Proteome of mouse soleus muscle from wild-type and R405W desmin knock-in mice [1-368 of 4791]

Soleus muscle from 3-month-old wild-type mice and from mice carrying the R405W desmin mutation on one or both alleles was cut into cryosections and analysed together here. Desmin is the intermediate filament protein that links myofibrils to each other, to the sarcolemma and to organelles in striated muscle. R405W is the mouse counterpart of the human R406W mutation, which causes a myofibrillar myopathy with desmin-positive protein aggregates and severe heart disease. The soleus is a postural muscle rich in slow, oxidative fibres.

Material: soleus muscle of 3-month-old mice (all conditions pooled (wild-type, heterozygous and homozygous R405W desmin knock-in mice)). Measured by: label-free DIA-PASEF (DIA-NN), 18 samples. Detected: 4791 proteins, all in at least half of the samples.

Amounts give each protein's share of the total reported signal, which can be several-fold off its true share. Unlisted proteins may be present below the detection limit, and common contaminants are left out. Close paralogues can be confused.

1. Tpm2 – Tropomyosin beta chain; 12000 ppm
2. Myh7/Myh6 – Myosin-7; 11000 ppm
3. Mtco2 – Cytochrome c oxidase subunit 2; 11000 ppm
4. Col1a1 – Collagen alpha-1(I) chain; 10000 ppm
5. Acta1 – Actin, alpha skeletal muscle; 9000 ppm
6. Aldoc/Aldoa – Fructose-bisphosphate aldolase C; 9000 ppm
7. Atp5f1b – ATP synthase F(1) complex catalytic subunit beta, mitochondrial; 8800 ppm
8. Mdh2 – Malate dehydrogenase, mitochondrial; 8700 ppm
9. H2ac13/H2ac25/Hist1h2af/… – Histone H2A type 1-I; 8600 ppm
10. Gapdh – Glyceraldehyde-3-phosphate dehydrogenase; 8300 ppm
11. Actn2 – Alpha-actinin-2; 8200 ppm
12. Ckmt2 – Creatine kinase S-type, mitochondrial; 8100 ppm
13. Tnni1 – Troponin I, slow skeletal muscle; 7600 ppm
14. Tnnt1 – Troponin T, slow skeletal muscle; 7300 ppm
15. Ckm – Creatine kinase M-type; 7300 ppm
16. Atp2a1 – Sarcoplasmic/endoplasmic reticulum calcium ATPase 1; 7300 ppm
17. Aco2 – Aconitate hydratase, mitochondrial; 7000 ppm
18. Ldha – L-lactate dehydrogenase A chain; 6800 ppm
19. Pgam2 – Phosphoglycerate mutase 2; 6700 ppm
20. Myl11 – Myosin regulatory light chain 11; 6600 ppm
21. Myh2 – Myosin-2; 6600 ppm
22. Des – Desmin; 6500 ppm
23. Idh2 – Isocitrate dehydrogenase [NADP], mitochondrial; 6400 ppm
24. Myot – Myotilin; 6400 ppm
25. Myl1 – Myosin light chain 1/3, skeletal muscle isoform; 6200 ppm
26. Tnnc2 – Troponin C, skeletal muscle; 6100 ppm
27. Fhl1 – Four and a half LIM domains protein 1; 6100 ppm
28. Col1a2 – Collagen alpha-2(I) chain; 6100 ppm
29. Myl3 – Myosin light chain 3; 6000 ppm
30. Tpm3/Tpm1 – Tropomyosin alpha-3 chain; 5800 ppm
31. Ak1 – Adenylate kinase isoenzyme 1; 5700 ppm
32. Ywhae – 14-3-3 protein epsilon; 5700 ppm
33. Ldb3 – LIM domain-binding protein 3; 5700 ppm
34. Tnnt3 – Troponin T, fast skeletal muscle; 5400 ppm
35. H4c1 – Histone H4; 5300 ppm
36. Eef1a2 – Elongation factor 1-alpha 2; 5200 ppm
37. Hbb-b1 – Hemoglobin subunit beta-1; 4900 ppm
38. Slc25a3 – Solute carrier family 25 member 3; 4700 ppm
39. Mb – Myoglobin; 4700 ppm
40. Atp5f1a – ATP synthase F(1) complex subunit alpha, mitochondrial; 4600 ppm
41. Slc25a4 – ADP/ATP translocase 1; 4600 ppm
42. Pgk1 – Phosphoglycerate kinase 1; 4600 ppm
43. Mdh1 – Malate dehydrogenase, cytoplasmic; 4400 ppm
44. Myl6b – Myosin light chain 6B; 4400 ppm
45. Srl – Sarcalumenin; 4300 ppm
46. Myoz2 – Myozenin-2; 4100 ppm
47. Ca3 – Carbonic anhydrase 3; 4100 ppm
48. Cs – Citrate synthase, mitochondrial; 4000 ppm
49. Pdlim5 – PDZ and LIM domain protein 5; 3900 ppm
50. Tpm1 – Tropomyosin alpha-1 chain; 3800 ppm
51. Tnnc1 – Troponin C, slow skeletal and cardiac muscles; 3800 ppm
52. Cryab – Alpha-crystallin B chain; 3700 ppm
53. Tubb4b/Tubb4a/Tubb5 – Tubulin beta-4B chain; 3700 ppm
54. Hadhb – Trifunctional enzyme subunit beta, mitochondrial; 3600 ppm
55. Dlat – Dihydrolipoyllysine-residue acetyltransferase component of pyruvate dehydrogenase complex, mitochondrial; 3600 ppm
56. Hba – Hemoglobin subunit alpha; 3600 ppm
57. Anxa6 – Annexin A6; 3500 ppm
58. Cox4i1 – Cytochrome c oxidase subunit 4 isoform 1, mitochondrial; 3500 ppm
59. Got1 – Aspartate aminotransferase, cytoplasmic; 3400 ppm
60. Pkm – Pyruvate kinase PKM; 3400 ppm
61. Uqcrc2 – Cytochrome b-c1 complex subunit 2, mitochondrial; 3400 ppm
62. Myl2 – Myosin regulatory light chain 2, ventricular/cardiac muscle isoform; 3300 ppm
63. Idh3a – Isocitrate dehydrogenase [NAD] subunit alpha, mitochondrial; 3300 ppm
64. Got2 – Aspartate aminotransferase, mitochondrial; 3300 ppm
65. Tnni2 – Troponin I, fast skeletal muscle; 3300 ppm
66. Atp5pb – ATP synthase peripheral stalk subunit b, mitochondrial; 3200 ppm
67. Ndufa13 – NADH dehydrogenase [ubiquinone] 1 alpha subcomplex subunit 13; 3000 ppm
68. Hadha – Trifunctional enzyme subunit alpha, mitochondrial; 3000 ppm
69. Myom1 – Myomesin-1; 2900 ppm
70. Cycs – Cytochrome c, somatic; 2900 ppm
71. Gpi – Glucose-6-phosphate isomerase; 2900 ppm
72. Flnc – Filamin-C; 2900 ppm
73. Rps27a – Ubiquitin-ribosomal protein eS31 fusion protein; 2800 ppm
74. Casq1 – Calsequestrin-1; 2800 ppm
75. Acadl – Long-chain specific acyl-CoA dehydrogenase, mitochondrial; 2800 ppm
76. Etfb – Electron transfer flavoprotein subunit beta; 2800 ppm
77. Hspa8 – Heat shock cognate 71 kDa protein; 2700 ppm
78. Ugp2 – UTP--glucose-1-phosphate uridylyltransferase; 2700 ppm
79. Fabp3 – Fatty acid-binding protein, heart; 2700 ppm
80. Pygm/Pygb – Glycogen phosphorylase, muscle form; 2700 ppm
81. Gsto1 – Glutathione S-transferase omega-1; 2600 ppm
82. Myh4 – Myosin-4; 2600 ppm
83. Ankrd2 – Ankyrin repeat domain-containing protein 2; 2600 ppm
84. Ywhag – 14-3-3 protein gamma; 2600 ppm
85. Hist2h2aa1/H2ac20/H2ac21 – Histone H2A type 2-A; 2600 ppm
86. Pgm1 – Phosphoglucomutase-1; 2600 ppm
87. Tpi1 – Triosephosphate isomerase; 2500 ppm
88. Uqcrc1 – Cytochrome b-c1 complex subunit 1, mitochondrial; 2500 ppm
89. Ttn – Titin; 2400 ppm
90. Ndufs1 – NADH-ubiquinone oxidoreductase 75 kDa subunit, mitochondrial; 2400 ppm
91. Pdha1 – Pyruvate dehydrogenase E1 component subunit alpha, somatic form, mitochondrial; 2400 ppm
92. Serpina1b/Serpina1c/Serpina1e/… – Alpha-1-antitrypsin 1-2; 2400 ppm
93. Acaa2 – 3-ketoacyl-CoA thiolase, mitochondrial; 2400 ppm
94. Tuba1c/Tuba4a/Tuba8/… – Tubulin alpha-1C chain; 2200 ppm
95. Atp5pd – ATP synthase peripheral stalk subunit d, mitochondrial; 2200 ppm
96. H2bc4/H2bu2/H2bc9/… – Histone H2B type 1-C/E/G; 2200 ppm
97. Eno1 – Alpha-enolase; 2200 ppm
98. Aco1 – Cytoplasmic aconitate hydratase; 2200 ppm
99. Sec31b – Protein transport protein Sec31B; 2100 ppm
100. Atp5f1c – ATP synthase F(1) complex subunit gamma, mitochondrial; 2100 ppm
101. Etfa – Electron transfer flavoprotein subunit alpha, mitochondrial; 2100 ppm
102. Vdac1 – Non-selective voltage-gated ion channel VDAC1; 2100 ppm
103. Hsp90ab1/Hsp90aa1 – Heat shock protein HSP 90-beta; 2100 ppm
104. Trim72 – Tripartite motif-containing protein 72; 2100 ppm
105. Uqcrfs1 – Cytochrome b-c1 complex subunit Rieske, mitochondrial; 2000 ppm
106. Prdx3 – Thioredoxin-dependent peroxide reductase, mitochondrial; 2000 ppm
107. Hspb1 – Heat shock protein beta-1; 1900 ppm
108. H1-2 – Histone H1.2; 1900 ppm
109. Akr1b1 – Aldo-keto reductase family 1 member B1; 1900 ppm
110. Sucla2 – Succinate--CoA ligase [ADP-forming] subunit beta, mitochondrial; 1800 ppm
111. Nipsnap2 – Protein NipSnap homolog 2; 1800 ppm
112. Nme2 – Nucleoside diphosphate kinase B; 1800 ppm
113. Tf – Serotransferrin; 1800 ppm
114. Atp5po – ATP synthase peripheral stalk subunit OSCP, mitochondrial; 1800 ppm
115. Pfkm – ATP-dependent 6-phosphofructokinase, muscle type; 1800 ppm
116. Acadm – Medium-chain specific acyl-CoA dehydrogenase, mitochondrial; 1800 ppm
117. Eci1 – Enoyl-CoA delta isomerase 1, mitochondrial; 1700 ppm
118. Cyc1 – Cytochrome c1, heme protein, mitochondrial; 1700 ppm
119. Ndufa10 – NADH dehydrogenase [ubiquinone] 1 alpha subcomplex subunit 10, mitochondrial; 1700 ppm
120. Acsl1/Acsl5 – Long-chain-fatty-acid--CoA ligase 1; 1700 ppm
121. Actg1/Actb – Actin, cytoplasmic 2; 1700 ppm
122. Eml6 – Echinoderm microtubule-associated protein-like 6; 1600 ppm
123. Ndufv1 – NADH dehydrogenase [ubiquinone] flavoprotein 1, mitochondrial; 1600 ppm
124. Pdhb – Pyruvate dehydrogenase E1 component subunit beta, mitochondrial; 1600 ppm
125. Serpina3k – Serine protease inhibitor A3K; 1600 ppm
126. Ndufs4 – NADH dehydrogenase [ubiquinone] iron-sulfur protein 4, mitochondrial; 1600 ppm
127. Ndufs2 – NADH dehydrogenase [ubiquinone] iron-sulfur protein 2, mitochondrial; 1600 ppm
128. Mybpc2 – Myosin-binding protein C, fast-type; 1600 ppm
129. Ogdh – 2-oxoglutarate dehydrogenase complex component E1; 1600 ppm
130. Ndufs3 – NADH dehydrogenase [ubiquinone] iron-sulfur protein 3, mitochondrial; 1500 ppm
131. Vim – Vimentin; 1500 ppm
132. Dcn – Decorin; 1500 ppm
133. Capzb – F-actin-capping protein subunit beta; 1500 ppm
134. Hspb7 – Heat shock protein beta-7; 1500 ppm
135. Synpo2 – Synaptopodin-2; 1500 ppm
136. Nnt – NAD(P) transhydrogenase, mitochondrial; 1500 ppm
137. Apobec2 – C->U-editing enzyme APOBEC-2; 1500 ppm
138. Adss1 – Adenylosuccinate synthetase isozyme 1; 1500 ppm
139. Tcap – Telethonin; 1500 ppm
140. Casq2 – Calsequestrin-2; 1500 ppm
141. Atp5me – ATP synthase F(0) complex subunit e, mitochondrial; 1500 ppm
142. Uqcr10 – Cytochrome b-c1 complex subunit 9; 1500 ppm
143. Atp5mg – ATP synthase F(0) complex subunit g, mitochondrial; 1400 ppm
144. Apoa1 – Apolipoprotein A-I; 1400 ppm
145. Csrp3 – Cysteine and glycine-rich protein 3; 1400 ppm
146. Acadvl – Very long-chain specific acyl-CoA dehydrogenase, mitochondrial; 1400 ppm
147. Idh3g – Isocitrate dehydrogenase [NAD] subunit gamma 1, mitochondrial; 1300 ppm
148. Aldh2 – Aldehyde dehydrogenase, mitochondrial; 1300 ppm
149. Hspa9 – Stress-70 protein, mitochondrial; 1300 ppm
150. Pfn1 – Profilin-1; 1300 ppm
151. Vcp – Transitional endoplasmic reticulum ATPase; 1300 ppm
152. Klhl41 – Kelch-like protein 41; 1300 ppm
153. Fh – Fumarate hydratase, mitochondrial; 1300 ppm
154. Prdx4 – Peroxiredoxin-4; 1300 ppm
155. Chchd3 – MICOS complex subunit Mic19; 1300 ppm
156. H1-4 – Histone H1.4; 1300 ppm
157. Plin4 – Perilipin-4; 1300 ppm
158. Myoz1 – Myozenin-1; 1300 ppm
159. Park7 – Parkinson disease protein 7 homolog; 1300 ppm
160. Acat1 – Acetyl-CoA acetyltransferase, mitochondrial; 1300 ppm
161. Ndufa4 – Cytochrome c oxidase subunit NDUFA4; 1300 ppm
162. Slc25a12 – Electrogenic aspartate/glutamate antiporter SLC25A12, mitochondrial; 1200 ppm
163. Hspb6 – Heat shock protein beta-6; 1200 ppm
164. Bgn – Biglycan; 1200 ppm
165. Atp5mf – ATP synthase F(0) complex subunit f, mitochondrial; 1200 ppm
166. Gstm1 – Glutathione S-transferase Mu 1; 1200 ppm
167. Coq8a – Atypical kinase COQ8A, mitochondrial; 1200 ppm
168. Synpo – Synaptopodin; 1200 ppm
169. Hspd1 – 60 kDa heat shock protein, mitochondrial; 1200 ppm
170. Dlst – Dihydrolipoyllysine-residue succinyltransferase component of 2-oxoglutarate dehydrogenase complex, mitochondrial; 1200 ppm
171. Myh8 – Myosin-8; 1200 ppm
172. Cox5b – Cytochrome c oxidase subunit 5B, mitochondrial; 1200 ppm
173. Lmcd1 – LIM and cysteine-rich domains protein 1; 1200 ppm
174. Col6a1 – Collagen alpha-1(VI) chain; 1200 ppm
175. Ogn – Mimecan; 1100 ppm
176. Hspa1a/Hspa1b – Heat shock 70 kDa protein 1A; 1100 ppm
177. Sdhb – Succinate dehydrogenase [ubiquinone] iron-sulfur subunit, mitochondrial; 1100 ppm
178. Mpz – Myelin protein P0; 1100 ppm
179. Myom3 – Myomesin-3; 1100 ppm
180. Vdac2 – Non-selective voltage-gated ion channel VDAC2; 1100 ppm
181. Sod2 – Superoxide dismutase [Mn], mitochondrial; 1100 ppm
182. Atp2a2 – Sarcoplasmic/endoplasmic reticulum calcium ATPase 2; 1100 ppm
183. Sdha – Succinate dehydrogenase [ubiquinone] flavoprotein subunit, mitochondrial; 1100 ppm
184. Prdx6 – Peroxiredoxin-6; 1100 ppm
185. Ndufa8 – NADH dehydrogenase [ubiquinone] 1 alpha subcomplex subunit 8; 1100 ppm
186. Tuba3a/Tuba1a – Tubulin alpha-3 chain; 1100 ppm
187. Eef1g – Elongation factor 1-gamma; 1100 ppm
188. Lmna – Prelamin-A/C; 1100 ppm
189. P4hb – Protein disulfide-isomerase; 1000 ppm
190. Oxct1 – Succinyl-CoA:3-ketoacid coenzyme A transferase 1, mitochondrial; 1000 ppm
191. Dld – Dihydrolipoyl dehydrogenase, mitochondrial; 1000 ppm
192. Myh7b – Myosin-7B; 1000 ppm
193. Plec – Plectin; 1000 ppm
194. Ppia – Peptidyl-prolyl cis-trans isomerase A; 1000 ppm
195. Hk2/Hkdc1 – Hexokinase-2; 1000 ppm
196. Smyd1 – Histone-lysine N-methyltransferase Smyd1; 1000 ppm
197. Anxa2 – Annexin A2; 1000 ppm
198. Atp1a2 – Sodium/potassium-transporting ATPase subunit alpha-2; 1000 ppm
199. Arhgdia – Rho GDP-dissociation inhibitor 1; 1000 ppm
200. Fabp4 – Fatty acid-binding protein, adipocyte; 990 ppm
201. Immt – MICOS complex subunit Mic60; 990 ppm
202. Macrod1 – ADP-ribose glycohydrolase MACROD1; 990 ppm
203. Eef2 – Elongation factor 2; 980 ppm
204. Cox7a1 – Cytochrome c oxidase subunit 7A1, mitochondrial; 980 ppm
205. Eif4a1 – Eukaryotic initiation factor 4A-I; 980 ppm
206. Coq9 – Ubiquinone biosynthesis protein COQ9, mitochondrial; 970 ppm
207. Prelp – Prolargin; 970 ppm
208. Lum – Lumican; 960 ppm
209. Bin1 – Myc box-dependent-interacting protein 1; 950 ppm
210. Sfn – 14-3-3 protein sigma; 930 ppm
211. Hspa5 – Endoplasmic reticulum chaperone BiP; 910 ppm
212. Slc25a11 – Mitochondrial 2-oxoglutarate/malate carrier protein; 910 ppm
213. Decr1 – 2,4-dienoyl-CoA reductase [(3E)-enoyl-CoA-producing], mitochondrial; 910 ppm
214. Fundc2 – FUN14 domain-containing protein 2; 900 ppm
215. Ndufa6 – NADH dehydrogenase [ubiquinone] 1 alpha subcomplex subunit 6; 900 ppm
216. Sod1 – Superoxide dismutase [Cu-Zn]; 900 ppm
217. Eprs1 – Bifunctional glutamate/proline--tRNA ligase; 890 ppm
218. Tufm – Elongation factor Tu, mitochondrial; 890 ppm
219. Ndufa5 – NADH dehydrogenase [ubiquinone] 1 alpha subcomplex subunit 5; 890 ppm
220. Cox6b1 – Cytochrome c oxidase subunit 6B1; 890 ppm
221. Gatd3 – Glutamine amidotransferase-like class 1 domain-containing protein 3, mitochondrial; 890 ppm
222. Crat – Carnitine O-acetyltransferase; 890 ppm
223. Ndufv2 – NADH dehydrogenase [ubiquinone] flavoprotein 2, mitochondrial; 890 ppm
224. Pebp1 – Phosphatidylethanolamine-binding protein 1; 880 ppm
225. Ndufa2 – NADH dehydrogenase [ubiquinone] 1 alpha subcomplex subunit 2; 870 ppm
226. H1-0 – Histone H1.0; 870 ppm
227. Glo1 – Lactoylglutathione lyase; 870 ppm
228. Cpt1b – Carnitine O-palmitoyltransferase 1, muscle isoform; 860 ppm
229. Anxa5 – Annexin A5; 860 ppm
230. Rps16 – Small ribosomal subunit protein uS9; 860 ppm
231. Atp5f1d – ATP synthase F(1) complex subunit delta, mitochondrial; 860 ppm
232. Ndrg2 – Protein NDRG2; 860 ppm
233. Ndufb6 – NADH dehydrogenase [ubiquinone] 1 beta subcomplex subunit 6; 850 ppm
234. Cav1 – Caveolin-1; 840 ppm
235. Uqcrb – Cytochrome b-c1 complex subunit 7; 840 ppm
236. Atp1b1 – Sodium/potassium-transporting ATPase subunit beta-1; 830 ppm
237. Ndufb10 – NADH dehydrogenase [ubiquinone] 1 beta subcomplex subunit 10; 820 ppm
238. Rtn4 – Reticulon-4; 820 ppm
239. Gys1 – Glycogen [starch] synthase, muscle; 810 ppm
240. Pdhx – Pyruvate dehydrogenase protein X component, mitochondrial; 810 ppm
241. Aldh6a1 – Methylmalonate-semialdehyde/malonate-semialdehyde dehydrogenase [acylating], mitochondrial; 810 ppm
242. Gstp1 – Glutathione S-transferase P 1; 800 ppm
243. Ndufa9 – NADH dehydrogenase [ubiquinone] 1 alpha subcomplex subunit 9, mitochondrial; 800 ppm
244. Bdh1 – D-beta-hydroxybutyrate dehydrogenase, mitochondrial; 790 ppm
245. Sar1b – Small COPII coat GTPase SAR1B; 790 ppm
246. Suclg1 – Succinate--CoA ligase [ADP/GDP-forming] subunit alpha, mitochondrial; 780 ppm
247. Phb2 – Prohibitin-2; 770 ppm
248. Acot2 – Acyl-coenzyme A thioesterase 2, mitochondrial; 770 ppm
249. Cavin1 – Caveolae-associated protein 1; 760 ppm
250. Col5a1 – Collagen alpha-1(V) chain; 750 ppm
251. Hadh – Hydroxyacyl-coenzyme A dehydrogenase, mitochondrial; 750 ppm
252. Actn3 – Alpha-actinin-3; 740 ppm
253. Ppp2r1a – Serine/threonine-protein phosphatase 2A 65 kDa regulatory subunit A alpha isoform; 730 ppm
254. Rps18 – Small ribosomal subunit protein uS13; 720 ppm
255. Gdi2 – Rab GDP dissociation inhibitor beta; 720 ppm
256. Pdia3 – Protein disulfide-isomerase A3; 710 ppm
257. Uri1 – Unconventional prefoldin RPB5 interactor; 710 ppm, detected in 10 of 18
258. Top1 – DNA topoisomerase 1; 710 ppm
259. Ndufs7 – NADH dehydrogenase [ubiquinone] iron-sulfur protein 7, mitochondrial; 710 ppm
260. Ndufa12 – NADH dehydrogenase [ubiquinone] 1 alpha subcomplex subunit 12; 700 ppm
261. Ndufb5 – NADH dehydrogenase [ubiquinone] 1 beta subcomplex subunit 5, mitochondrial; 700 ppm
262. Trap1 – Heat shock protein 75 kDa, mitochondrial; 690 ppm
263. Rtn2 – Reticulon-2; 690 ppm
264. Obscn – Obscurin; 680 ppm
265. Acads – Short-chain specific acyl-CoA dehydrogenase, mitochondrial; 680 ppm
266. Adsl – Adenylosuccinate lyase; 680 ppm
267. Prdx1 – Peroxiredoxin-1; 680 ppm
268. Rps14 – Small ribosomal subunit protein uS11; 680 ppm
269. Ywhaz – 14-3-3 protein zeta/delta; 680 ppm
270. Ybx3 – Y-box-binding protein 3; 680 ppm
271. Ndufa7 – NADH dehydrogenase [ubiquinone] 1 alpha subcomplex subunit 7; 680 ppm
272. Cisd1 – CDGSH iron-sulfur domain-containing protein 1; 670 ppm
273. Ndufb11 – NADH dehydrogenase [ubiquinone] 1 beta subcomplex subunit 11, mitochondrial; 660 ppm
274. Prdx5 – Peroxiredoxin-5, mitochondrial; 660 ppm
275. Supt6h – Transcription elongation factor SPT6; 660 ppm, detected in 16 of 18
276. Phb1 – Prohibitin 1; 650 ppm
277. Pvalb – Parvalbumin alpha; 650 ppm
278. Mlf1 – Myeloid leukemia factor 1; 650 ppm
279. Rps28 – Small ribosomal subunit protein eS28; 650 ppm
280. Col3a1 – Collagen alpha-1(III) chain; 640 ppm
281. Cpt2 – Carnitine O-palmitoyltransferase 2, mitochondrial; 640 ppm
282. Ivd – Isovaleryl-CoA dehydrogenase, mitochondrial; 640 ppm
283. Mlf2 – Myeloid leukemia factor 2; 640 ppm
284. Serpinb6 – Serpin B6; 630 ppm
285. Pdlim1 – PDZ and LIM domain protein 1; 630 ppm
286. Naca – Nascent polypeptide-associated complex subunit alpha, muscle-specific form; 630 ppm
287. Ndufb3 – NADH dehydrogenase [ubiquinone] 1 beta subcomplex subunit 3; 620 ppm
288. Dbi – Acyl-CoA-binding protein; 620 ppm
289. Uqcrq – Cytochrome b-c1 complex subunit 8; 610 ppm
290. Ube2n – Ubiquitin-conjugating enzyme E2 N; 610 ppm
291. Vdac3 – Non-selective voltage-gated ion channel VDAC3; 590 ppm
292. Rab1a/Rab1b – Ras-related protein Rab-1A; 590 ppm
293. Gtf3c4 – General transcription factor 3C polypeptide 4; 590 ppm
294. Gbe1 – 1,4-alpha-glucan-branching enzyme; 580 ppm
295. Etfdh – Electron transfer flavoprotein-ubiquinone oxidoreductase, mitochondrial; 570 ppm
296. Echs1 – Enoyl-CoA hydratase, mitochondrial; 570 ppm
297. Smtnl1 – Smoothelin-like protein 1; 570 ppm
298. Fam162a – Protein FAM162A; 560 ppm
299. Hnrnpa2b1 – Heterogeneous nuclear ribonucleoproteins A2/B1; 560 ppm
300. Ampd1/Ampd3 – AMP deaminase 1; 560 ppm
301. Mtco1 – Cytochrome c oxidase subunit 1; 560 ppm
302. Klhl40 – Kelch-like protein 40; 560 ppm
303. Eef1a1 – Elongation factor 1-alpha 1; 550 ppm
304. Usp5 – Ubiquitin carboxyl-terminal hydrolase 5; 550 ppm
305. Mapk12 – Mitogen-activated protein kinase 12; 550 ppm
306. Fmod – Fibromodulin; 540 ppm
307. Ddt – D-dopachrome decarboxylase; 540 ppm
308. Arl6ip5 – PRA1 family protein 3; 540 ppm
309. Sh3bgr – SH3 domain-binding glutamic acid-rich protein; 530 ppm
310. Gsn – Gelsolin; 530 ppm
311. Eif5a2/Eif5a – Eukaryotic translation initiation factor 5A-2; 530 ppm
312. Ahcy – Adenosylhomocysteinase; 520 ppm
313. Ppp1cb – Serine/threonine-protein phosphatase PP1-beta catalytic subunit; 520 ppm
314. Hpx – Hemopexin; 520 ppm
315. Wdr1 – WD repeat-containing protein 1; 520 ppm
316. Psmc3 – 26S proteasome regulatory subunit 6A; 520 ppm
317. Sdhc – Succinate dehydrogenase cytochrome b560 subunit, mitochondrial; 520 ppm
318. Col6a2 – Collagen alpha-2(VI) chain; 520 ppm
319. Ces1c – Carboxylesterase 1C; 520 ppm
320. Aifm1 – Apoptosis-inducing factor 1, mitochondrial; 520 ppm
321. Hmgb1/Hmgb2 – High mobility group protein B1; 520 ppm
322. Gyg1 – Glycogenin-1; 510 ppm
323. Fhl3 – Four and a half LIM domains protein 3; 510 ppm
324. Jsrp1 – Junctional sarcoplasmic reticulum protein 1; 510 ppm
325. Ehd2 – EH domain-containing protein 2; 510 ppm
326. Stip1 – Stress-induced-phosphoprotein 1; 510 ppm
327. Rps25 – Small ribosomal subunit protein eS25; 510 ppm
328. Rpl31 – Large ribosomal subunit protein eL31; 500 ppm
329. Tubb5 – Tubulin beta-5 chain; 500 ppm
330. Rps3a – Small ribosomal subunit protein eS1; 500 ppm
331. Hnrnpk – Heterogeneous nuclear ribonucleoprotein K; 490 ppm
332. Akr1b7 – Aldo-keto reductase family 1 member B7; 490 ppm
333. Ndufs8 – NADH dehydrogenase [ubiquinone] iron-sulfur protein 8, mitochondrial; 490 ppm
334. Map4 – Microtubule-associated protein 4; 490 ppm
335. Npepps – Puromycin-sensitive aminopeptidase; 490 ppm
336. Bcat2 – Branched-chain-amino-acid aminotransferase, mitochondrial; 490 ppm
337. Ndufa11 – NADH dehydrogenase [ubiquinone] 1 alpha subcomplex subunit 11; 480 ppm
338. Bag3 – BAG family molecular chaperone regulator 3; 480 ppm
339. Ndufc2 – NADH dehydrogenase [ubiquinone] 1 subunit C2; 480 ppm
340. Cdh13 – Cadherin-13; 480 ppm
341. Synpo2l – Synaptopodin 2-like protein; 480 ppm
342. Dst – Dystonin; 470 ppm
343. Capza2 – F-actin-capping protein subunit alpha-2; 470 ppm
344. Atp5mk – ATP synthase F(0) complex subunit k, mitochondrial; 470 ppm
345. H1-5 – Histone H1.5; 470 ppm
346. Apoo – MICOS complex subunit Mic26; 470 ppm
347. Ppm1b – Protein phosphatase 1B; 470 ppm
348. Cat – Catalase; 470 ppm
349. Rpl12 – Large ribosomal subunit protein uL11; 470 ppm
350. Adprhl1 – Inactive ADP-ribosyltransferase ARH2; 470 ppm
351. Pgm5 – Phosphoglucomutase-like protein 5; 460 ppm
352. Pdk2 – [Pyruvate dehydrogenase (acetyl-transferring)] kinase isozyme 2, mitochondrial; 460 ppm
353. Gstm2 – Glutathione S-transferase Mu 2; 460 ppm
354. Cox6c – Cytochrome c oxidase subunit 6C; 460 ppm
355. Rplp0 – Large ribosomal subunit protein uL10; 460 ppm
356. Eef1d – Elongation factor 1-delta; 460 ppm
357. Gstk1 – Glutathione S-transferase kappa 1; 460 ppm
358. Prdx2 – Peroxiredoxin-2; 460 ppm
359. Aldh4a1 – Delta-1-pyrroline-5-carboxylate dehydrogenase, mitochondrial; 450 ppm
360. Hnrnpu – Heterogeneous nuclear ribonucleoprotein U; 450 ppm
361. Uba1/Uba1y – Ubiquitin-like modifier-activating enzyme 1; 450 ppm
362. Rpl19 – Large ribosomal subunit protein eL19; 450 ppm
363. Rps9 – Small ribosomal subunit protein uS4; 450 ppm
364. Slc25a5 – ADP/ATP translocase 2; 450 ppm
365. Nampt – Nicotinamide phosphoribosyltransferase; 450 ppm
366. Fkbp3 – Peptidyl-prolyl cis-trans isomerase FKBP3; 450 ppm
367. Bsg – Basigin; 440 ppm
368. Acad10 – Acyl-CoA dehydrogenase family member 10; 440 ppm

The contractile apparatus dominates the top of the list, with slow isoforms such as Myosin-7 and slow troponins I and T alongside fast isoforms like Myosin-2 and Troponin T fast, consistent with the mixed fibre make-up of the soleus. Mitochondrial proteins, including cytochrome c oxidase subunit 2, ATP synthase beta, malate dehydrogenase and mitochondrial creatine kinase, rank highly, in keeping with the muscle's oxidative metabolism. Collagen I reflects connective tissue such as the endomysium, while haemoglobin reflects blood retained in the tissue.